CHR5, Chalcone reductase, Glycine max

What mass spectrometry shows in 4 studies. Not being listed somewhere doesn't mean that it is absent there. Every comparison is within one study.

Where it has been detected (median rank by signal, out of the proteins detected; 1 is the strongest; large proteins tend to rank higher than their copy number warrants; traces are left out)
seed [no. 380 of 3500 (1 study)]
tofu [no. 260 of 1300 (1 study)]
alternative protein food [no. 710 of 4300 (1 study)]
miso (microbial community with Glycine max) [no. 460 of 1200 (1 study)]
leaf [no. 4900 of 7200 (1 study)]